## Gallus gallus OGT UDP-N-acetylglucosamine--peptide N-acetylglucosaminyltransferase 110 kDa subunit [A0A8V0YYY4]

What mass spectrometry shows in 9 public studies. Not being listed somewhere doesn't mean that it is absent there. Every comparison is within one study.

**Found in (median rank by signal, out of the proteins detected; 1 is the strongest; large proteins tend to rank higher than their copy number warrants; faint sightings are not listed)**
  bursa of Fabricius (Gallus gallus with Reticuloendotheliosis virus)	rank 330 of 5600 (1 study)
  DT40 cells	rank 510 of 5100 (2 studies, 330 to 690)
  chondrogenic micromass culture	rank 1100 of 5900 (1 study)
  brain	rank 1200 of 6300 (1 study)
  midbrain	rank 1200 of 5800 (1 study)
  embryonic fibroblasts	rank 1500 of 2300 (1 study)
  liver	rank 2600 of 5300 (1 study)

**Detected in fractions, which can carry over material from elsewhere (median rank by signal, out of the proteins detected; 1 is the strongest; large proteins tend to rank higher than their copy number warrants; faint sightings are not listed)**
  DT40 cells, chromatin	rank 640 of 4200 (1 study)

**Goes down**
  chondrogenic micromass cultures from chicken embryonic limb bud chondroprogenitor cells | day 15 vs day 1 of chondrogenic culture | 4.3× (n=3)
  chondrogenic micromass cultures from chicken embryonic limb bud chondroprogenitor cells | day 6 vs day 1 of chondrogenic culture | 2.4× (n=3)

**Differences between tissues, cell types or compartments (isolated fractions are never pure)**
  Gallus gallus embryo cells | migrasomes (trypsin) vs cell body | 1.3× lower (n=2)